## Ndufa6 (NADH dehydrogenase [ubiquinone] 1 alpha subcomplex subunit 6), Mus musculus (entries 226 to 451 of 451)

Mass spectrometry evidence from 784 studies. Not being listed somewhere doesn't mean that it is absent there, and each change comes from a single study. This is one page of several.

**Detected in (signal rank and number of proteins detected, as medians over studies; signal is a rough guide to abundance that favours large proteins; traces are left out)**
preCFU-E bone marrow progenitors	#2000 of 4400 (1 study)
bone marrow-derived macrophages	#2400 of 6200 (8 studies, middle half 1500 to 2700)
lung tumor	#2200 of 5000 (2 studies, 1900 to 2500)
T cells	#2400 of 6100 (3 studies, 1100 to 3900)
immortalized macrophages	#2200 of 4900 (1 study)
tail tendon	#1500 of 2300 (1 study)
bone marrow monocytes	#2000 of 4100 (1 study)
bEnd.3 cells	#2400 of 5600 (1 study)
MH22a cells	#2600 of 6300 (1 study)
morula	#2100 of 4300 (2 studies, 1600 to 2600)
gastruloids	#2300 of 5000 (1 study)
glomerular endothelial cells	#2100 of 4000 (1 study)
fibroblasts	#2600 of 6400 (2 studies, 2500 to 2700)
forebrain excitatory neurons	#2200 of 4700 (1 study)
Th17 cells	#2200 of 4600 (2 studies, 1700 to 2700)
MEF cells	#2400 of 5100 (1 study)
gonadal white adipocytes	#2900 of 7600 (1 study)
natural killer cells	#2300 of 4600 (2 studies, 1500 to 3000)
NSC-34 cells	#2700 of 6300 (1 study)
podocytes	#2000 of 3500 (1 study)
AML cells	#2500 of 5600 (1 study)
activated B cells	#3000 of 7800 (2 studies, 2400 to 3600)
mIMCD-3 cells	#2400 of 5100 (2 studies, 1900 to 3000)
IMG microglial cells	#3100 of 7700 (2 studies, 2500 to 3600)
skin fibroblasts	#2500 of 5400 (1 study)
Hoxb8 progenitor cells	#2400 of 4800 (1 study)
neocortex	#2500 of 5100 (1 study)
Th2 cells	#3000 of 7200 (2 studies, 2500 to 3600)
lens	#2000 of 3200 (1 study)
pericytes	#2600 of 5000 (1 study)
blastocyst	#2500 of 4400 (3 studies, 1900 to 2800)
granulosa cells	#2100 of 3200 (1 study)
glomeruli	#3700 of 9700 (1 study)
induced regulatory T cells	#2300 of 3800 (1 study)
NCU10K cells	#2300 of 3600 (1 study)
B16 cells	#2800 of 5600 (1 study)
spermatocytes	#3200 of 7000 (1 study)
preMegE bone marrow progenitors	#2500 of 4200 (1 study)
Pfa1 cells	#2500 of 4100 (1 study)
lymph node T cells	#3200 of 7000 (1 study)
CGR8 cells	#3000 of 6000 (1 study)
cytotoxic T cells	#3200 of 6600 (5 studies, 2600 to 3400)
reprogrammed hepatocytes	#2400 of 3800 (1 study)
liver sinusoidal endothelial cells	#3200 of 6500 (1 study)
cancer-associated fibroblasts	#2900 of 5500 (1 study)
bone marrow neutrophils	#2300 of 3400 (1 study)
NIH-3T3 cells	#2800 of 4900 (5 studies, 2500 to 3300)
LLC cells	#3000 of 5500 (1 study)
inhibitory forebrain neurons	#2500 of 3800 (1 study)
lung neutrophils	#2600 of 3800 (1 study)
retinal progenitor cells	#2900 of 4700 (1 study)
blood basophils	#2500 of 3700 (1 study)
Ba/F3 cells	#3000 of 5300 (2 studies, 2800 to 3300)
liver endothelial cells	#2700 of 4100 (1 study)
CLU177 cells	#2800 of 4100 (1 study)
hepatoma cells	#4100 of 8600 (1 study)
pancreatic cancer cells	#3800 of 7100 (1 study)
lung fibroblasts	#4200 of 7100 (1 study)
ML-1 cells	#4200 of 7000 (1 study)
B16-F10 cells	#4600 of 7400 (1 study)

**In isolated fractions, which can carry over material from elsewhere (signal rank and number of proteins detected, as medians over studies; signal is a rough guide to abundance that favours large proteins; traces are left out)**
heart, membranes	#140 of 3800 (2 studies, 87 to 180)
cerebral cortex, synaptosomes	#180 of 4100 (2 studies, 30 to 320)
skeletal muscle, mitochondria	#76 of 680 (2 studies, 69 to 83)
striatum, synaptic membranes	#150 of 2700 (2 studies, 82 to 220)
heart, mitochondria	#94 of 890 (15 studies, middle half 84 to 110)
striatum, synaptosomes	#310 of 7800 (1 study)
kidney, nuclear extract	#320 of 7200 (1 study)
brain, mitochondria	#190 of 2400 (3 studies, 150 to 330)
brown adipose tissue, mitochondria	#140 of 1100 (6 studies, 95 to 320)
kidney, mitochondria	#170 of 1600 (1 study)
brain and spinal cord, myelin	#300 of 4400 (1 study)
brown adipocytes, mitochondria	#280 of 3200 (1 study)
heart, decellularized extracellular matrix	#250 of 2600 (1 study)
hippocampus, autophagic vesicles	#210 of 1800 (1 study)
heart, integral membranes	#160 of 1100 (1 study)
frontal cortex, synaptosomes	#290 of 3000 (1 study)
hippocampus, synaptosomes	#370 of 4000 (4 studies, 290 to 580)
synaptosomes	#290 of 2300 (2 studies, 210 to 370)
neocortex, polysomes	#270 of 2000 (1 study)
striatum, synaptic mitochondria	#200 of 1000 (1 study)
kidney tubular epithelial cells, mitochondria	#240 of 1400 (1 study)
inferior colliculus, synaptosome-enriched P2 fraction	#490 of 4700 (1 study)
cerebral cortex, synaptic membranes	#240 of 1100 (1 study)
brain, synaptic vesicles	#410 of 3100 (1 study)
brain, myelin	#300 of 1600 (1 study)
skeletal muscle, myofibrillar fraction	#250 of 1100 (1 study)
gastrocnemius muscle, soluble fraction	#530 of 4300 (1 study)
intestinal organoids, mitochondria	#420 of 2700 (1 study)
kidney, extracted fraction	#390 of 2300 (1 study)
skeletal muscle, soluble fraction	#460 of 3100 (1 study)
cerebral cortex, synaptoneurosomes	#620 of 5500 (2 studies, 300 to 940)
liver, mitochondria	#380 of 2000 (5 studies, 270 to 640)
cerebral cortex, synaptic fraction	#360 of 1700 (1 study)
cortical neuron soma, soma	#700 of 5800 (1 study)
primary hepatocytes, insoluble fraction	#450 of 2200 (1 study)
liver, nuclear extract	#810 of 6500 (1 study)
liver, membranes	#600 of 3500 (1 study)
hippocampus, P2 membrane fraction	#650 of 2900 (1 study)
neocortex, 80S ribosomes	#580 of 2200 (1 study)
retina, membranes	#800 of 4200 (1 study)
GT1-7 cells, light organelle pellet	#770 of 3500 (1 study)
mesothelial cells, membranes	#1000 of 6000 (1 study)
spinal cord, insoluble fraction	#820 of 3800 (1 study)
retina photoreceptor segments, photoreceptor segments	#740 of 3000 (1 study)
bone marrow, membranes	#1300 of 8500 (1 study)
cortical neuron neurites, neurites	#950 of 4500 (1 study)
heart left ventricle, soluble fraction	#1100 of 5500 (1 study)
brain microvessels, microvascular fragments	#1400 of 9100 (1 study)
GT1-7 cells, mitochondria	#930 of 3400 (1 study)
cerebral cortex, cytosol	#1500 of 8200 (1 study)
stem cells, chromatin	#1200 of 4300 (1 study)
pancreas, soluble fraction	#1100 of 4000 (1 study)
hepatic stellate cells, membranes	#1100 of 3900 (1 study)
small intestinal epithelial cells, membranes	#1400 of 6400 (1 study)
lung, nuclear extract	#1600 of 7400 (1 study)
embryonic stem cells, nucleus	#1900 of 6700 (1 study)

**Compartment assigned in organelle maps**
mitochondrion	cortical neurons, primary neurons, E14TG2a cells

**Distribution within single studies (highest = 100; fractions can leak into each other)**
heart mitochondria 100, kidney mitochondria 34, brown adipose tissue mitochondria 23, liver mitochondria 14
heart 100, skeletal muscle 67, kidney 53, telencephalon 48, down to lung 40
kidney 100, brain 71, liver 51
kidney 100, lung 13, spleen 3, thymus 3
skeletal muscle 100, muscle-tendon junction 84, tendon 25
kidney 100, brain 66, liver 56
heart 100, skeletal muscle 26, brain 22, stomach 14, down to lung 3
dorsal spinal cord 100, dorsal root ganglion 32, sciatic nerve 20
retina 100, cone photoreceptors 60, rod photoreceptors 19
fractions of 4T1 cells: motile vesicles 100, blebbisomes 55, 2800 g pellet 23, large extracellular vesicles 7

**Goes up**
mTOR inhibitor (2 days) vs normal E4.5, in single pre-implantation mouse embryos: 1.6× (n=5)
4 weeks vs 1 week of age, in brain of C57BL/6J mice: 2.9× (n=9)
12 weeks high-fat diet vs chow diet, in wild type, in brown adipose tissue of mice: 1.6× (n=4)
Zbed6 knockout vs wild type, in C2C12 mouse myoblast cells: 1.6×
CD3/CD28 activation for 24 h vs non-stimulated, empty vector, in primary CD4+ T cells from mice transduced with an empty vector: 1.7× (n=4)
CD3/CD28 activation for 48 h vs non-stimulated, empty vector, in primary CD4+ T cells from mice transduced with an empty vector: 1.7× (n=4)
Cstb knockout vs wild type, in cerebellar synaptosomes of postnatal day 14 mice: 1.7× (n=5)
CYLD-deficient vs wild-type, day 3 of reprogramming, in mouse embryonic fibroblasts and early iPSC colonies during reprogramming with Yamanaka factors: 2× (n=3)
CYLD-deficient vs wild-type, day 4 of reprogramming, in mouse embryonic fibroblasts and early iPSC colonies during reprogramming with Yamanaka factors: 2.8× (n=3)
Lonp1 siRNA knockdown (48 h) vs non-targeting siRNA, in immortalized mouse embryonic fibroblasts: 1.9× (n=3)
Clpp knockout plus Lonp1 knockdown vs control, in immortalized mouse embryonic fibroblasts: 3.5× (n=3)
Lonp1 siRNA knockdown vs non-targeting siRNA, both in Clpp knockout cells, in immortalized mouse embryonic fibroblasts: 3.4× (n=3)
CLPP siRNA vs control, both treated with 1.5 mM IMT for 48 h, in mouse embryonic fibroblasts: 1.8× (n=4)
4 weeks vs 1 week of age, in kidney of C57BL/6J mice: 3.1× (n=10)
NPLC0393 vs no NPLC0393, both with CCl4, in liver of male C57BL/6 mice: 1.3× (n=3)
liver-specific Lonp1 knockout vs wild type, in liver of mice: 1.7× (n=3)
24 h 2D culture of primary hepatocytes vs whole liver, in primary hepatocytes isolated from liver of adult male C57BL/6NTac mice and 2D-cultured vs liver of adult male C57BL/6NTac mice: 2× (n=8)
IFN-γ activation vs resting, in phagosomes isolated from RAW264.7 mouse macrophages: quantified only in IFN-γ (n=3)
zygotene vs leptotene spermatocytes, in sorted male germ cells from mouse testis: 2× (n=3)
cold (5 °C) vs thermoneutral (30 °C), 3 weeks, in subcutaneous white adipose tissue of male C57BL/6J mice: 4.5× (n=5)

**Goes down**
Lactobacillus reuteri lysate vs untreated, day 8 of differentiation, in 3T3-L1 adipocytes differentiated in culture: 1.6× (n=4)
anti-CD40 + IL-4 (40 h) vs naive, in B cells purified from lymph nodes of adult C57BL/6 mice: 1.6× (n=3)
anti-IgM + anti-CD40 (40 h) vs naive, in B cells purified from lymph nodes of adult C57BL/6 mice: 1.6× (n=3)
anti-IgM + anti-CD40 + IL-4 (40 h) vs naive, in B cells purified from lymph nodes of adult C57BL/6 mice: 1.6× (n=3)
anti-IgM + IL-4 (40 h) vs naive, in B cells purified from lymph nodes of adult C57BL/6 mice: 1.6× (n=3)
germline Ucp1 knockout vs wild type, in brown adipose tissue of adult mice: 1.8× (n=8)
sorafenib vs DMSO, in C2C12 mouse myotubes: 2.3× (n=3)
wild-type C. rodentium-attached cells (6 dpi) vs uninfected, in EpCAM+ colonic epithelial cells sorted from distal colon of C57BL/6 mice: 1.7× (n=3)
CRM12 C. rodentium-attached cells (6 dpi) vs uninfected, in EpCAM+ colonic epithelial cells sorted from distal colon of C57BL/6 mice: 1.4× (n=3)
Usp30 knockout vs wild type, IL-2 maintained, in in vitro activated cytotoxic T lymphocytes from mouse, maintained in IL-2: 4.1× (n=4)
Usp30 knockout vs wild type, both restimulated with anti-CD3 for 4.5 h, in in vitro activated cytotoxic T lymphocytes from mouse, maintained in IL-2: 3.4× (n=4)
Usp30 knockout vs wild type, both restimulated with anti-CD3 for 4.5 h plus cycloheximide, in in vitro activated cytotoxic T lymphocytes from mouse, maintained in IL-2: 5× (n=4)
cycloheximide vs none, during 4.5 h anti-CD3 restimulation, Usp30 knockout, in in vitro activated cytotoxic T lymphocytes from mouse, maintained in IL-2: 1.6× (n=4)
day 3 vs day 0 of reprogramming, wild-type, in mouse embryonic fibroblasts and early iPSC colonies during reprogramming with Yamanaka factors: 3.1× (n=3)
1.5 mM IMT (48 h) vs untreated control, in mouse embryonic fibroblasts: 1.7× (n=4)
CHIR99021 only (PD0325901 withdrawn) for 1 day vs 2iL, in mouse E14Tg2a embryonic stem cells: 2.5× (n=3)
8 weeks high-fat diet vs 8 weeks regular chow, in epididymal visceral white adipose tissue of mice: 7.8× (n=5)
4 weeks high-fat diet then 4 weeks chow vs 8 weeks regular chow, in epididymal visceral white adipose tissue of mice: 1.9× (n=5)
Clpp knockout vs wild type, in heart mitochondria isolated from 17-week-old mice: 1.9× (n=3)
Ssbp1 knockout vs control, in ultrapure mitochondria isolated from hearts of 11-week-old mice: 7.8× (n=5)
Ssbp1 knockout vs control, in ultrapure mitochondria isolated from hearts of 17-week-old mice: 11× (n=5)
heterozygous Chchd10 mutant knock-in vs wild type, in heart tissue of mice: 2.7× (n=4)
Oma1 knockout vs wild-type Oma1, both with cardiac Cox10 knockout, in heart of young mice: 1.6× (n=5)
Polrmt knockout vs control, in Percoll-purified mitochondria from hearts of mice: 4.2× (n=9)
Tfam knockout vs control, in Percoll-purified mitochondria from hearts of mice: 7.3× (n=2)
Mterf4 knockout vs control, in Percoll-purified mitochondria from hearts of mice: 11× (n=4)
Lrpprc knockout vs control, in Percoll-purified mitochondria from hearts of mice: 1.5× (n=3); this study has 2 more such comparisons
Barth syndrome model vs wild type, both given solvent, in heart tissue of mice: 2.3× (n=3)
AAV wild-type Rbm20 vs PBS, in wild-type mice, in hearts of mice: 1.3× (n=4)
Taz knockout vs wild type, both on regular chow, in heart of mice fed regular chow or nicotinamide riboside chow: 2.8× (n=6)
Rbm20 P635L knock-in vs wild type, in NP-40 soluble fraction of left ventricles of 14-17 week old mice: 1.3× (n=6)
cardiomyocyte Rhot1/2 knockout vs control, at 4 weeks of age, in left ventricular heart tissue of mice with cardiomyocyte-selective Rhot1/2 deletion or controls: 1.8× (n=6)
extracellular Kdo2-lipid A (1 ng/mL, 24 h) vs untreated, in immortalized bone-marrow-derived macrophages from mice: 2× (n=3)
Pam3CSK4 priming then transfected Kdo2-lipid A vs untreated, in immortalized bone-marrow-derived macrophages from mice: 1.6× (n=3)
Pam3CSK4 priming then transfected lipid IVa vs untreated, in immortalized bone-marrow-derived macrophages from mice: 2.9× (n=3)
wild-type Citrobacter rodentium infection vs uninfected, in intestinal epithelial cells isolated from the colon of mice: 1.3× (n=2)
unilateral ureteral obstruction vs sham operation, in kidney of adult mice: 5× (n=5)
ethanol vs untreated, in wild-type cells, in mouse kidney medullary (KM) cells: 2.6× (n=3)
DEN-induced tumor vs nontumor tissue of DEN-treated mice, in mitochondria isolated from liver of adult C3H/HeJ mice: 1.5× (n=9)
IMT vs vehicle, both on a chow diet, in liver tissue of adult male C57BL/6N mice on a chow diet: 2.3× (n=3)
IMT vs vehicle, both on a high-fat diet, in liver tissue of adult male C57BL/6N mice on a high-fat diet: 2.7× (n=3)
IMT vs vehicle, both on a chow diet, in ultrapure mitochondria isolated from liver of adult male C57BL/6N mice on a chow diet: 2.2× (n=3)
IMT vs vehicle, both on a high-fat diet, in ultrapure mitochondria isolated from liver of adult male C57BL/6N mice on a high-fat diet: 3.1× (n=3)
high-fat diet with ethanol in drinking water vs untreated, in peptidisc membrane protein library from liver of mice: 1.9× (n=3)
hepatocyte-specific Atg7 knockout vs control, in cytoplasmic fraction of livers from 3-month-old C57BL/6 mice: 1.5×
Neisseria OMVs (50 µg/mL, 24 h) vs PBS, in mouse macrophages in culture: 1.6× (n=3)
IL-4 vs untreated, in cultured primary mouse mast cells: 1.6× (n=4)
IgE and IL-4 vs untreated, in cultured primary mouse mast cells: 1.6× (n=4)
Mfn2 knockout vs control, at 8 weeks, in YFP-high sorted Purkinje neurons of mice: 1.9× (n=3)
Pkp2 conditional knockout vs control, in right ventricle of mice: 1.8× (n=5)
CAG-TFAM overexpression vs control, in skeletal muscle of C57BL/6N mice: 4.8× (n=4)
homozygous R349P desmin knock-in vs wild type, type IIa fibers, in laser-microdissected type IIa fibers of soleus and tibialis anterior muscle from mice: 2.3× (n=3)
PolgA mtDNA mutator vs wild type, both sedentary, in striatum of 30-week-old male mice: 1.4× (n=4)
smooth muscle-specific LRP1 knockout vs wild type, in superior mesenteric artery of 14-week-old mice: 1.5× (n=4)
high-fat diet vs control diet, in visceral white adipose tissue of adult male C57BL/6 mice: 2× (n=6)

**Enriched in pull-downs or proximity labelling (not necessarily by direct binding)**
Twinkle-K320E-APEX2 vs empty vector, in APEX2 proximity-labelling streptavidin pull-downs from mouse C2C12 myoblasts: quantified only in K320E-APEX2 (n=3)
Aldh1l1-TurboID astrocyte pull-down vs no-TurboID control pull-down, in streptavidin pull-downs from cortex of adult mice: 11× (n=5)
SSBP1 antibody vs PABPC1 antibody, in antibody-guided proximity-labeling pull-downs from mouse RAW264.7 macrophage cells: 3.1× (n=3)

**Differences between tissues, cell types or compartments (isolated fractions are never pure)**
MoVes vs small EVs, in extracellular vesicles from mouse 4T1 breast cancer cells: quantified only in MoVes (n=3)
MoVes vs large EVs, in extracellular vesicles from mouse 4T1 breast cancer cells: 12× higher (n=3)
isolated brain endothelial cells vs full brain tissue, in Mus musculus: 2.1× lower (n=4)
dorsal spinal cord vs dorsal root ganglia, in Mus musculus: 3.2× higher (n=6)
heart vs brown adipose tissue, in Mus musculus mitochondria: 4.9× higher (n=5)
kidney vs liver, in Mus musculus mitochondria: 2.6× higher (n=5)
kidney vs brain, in Mus musculus: 1.4× higher (n=2)
kidney vs brain, in Mus musculus: 1.5× higher (n=2)
kidney vs liver, ZT4, in Mus musculus nuclear extract: 2.8× higher (n=3)
kidney vs liver, ZT7, in Mus musculus nuclear extract: 4.3× higher (n=3)
liver vs heart, in Mus musculus mitochondria: 7.6× lower (n=5)
liver vs brain, in Mus musculus: 1.4× lower (n=2)
lung vs kidney, in Mus musculus: 9× lower (n=3)
lung vs liver, in Mus musculus membranes: 1.7× lower (n=3)
lung vs liver, ZT7, in Mus musculus nuclear extract: 1.6× higher (n=3)
lung vs liver, ZT10, in Mus musculus nuclear extract: 3.1× lower (n=3)
outer nuclear layer vs photoreceptor segments, in control mice, in Mus musculus: 7× lower (n=6)
right atrium vs right ventricle, in heart tissue of mice: 2× lower (n=3)
epithelial cell-enriched fraction vs whole jejunum tissue, in Mus musculus: 1.8× higher (n=9)
tendon vs central muscle, in soleus muscle of mice, dissected into parts: 4× lower (n=4)
tendon vs muscle-tendon junction, in soleus muscle of mice, dissected into parts: 3.6× lower (n=4)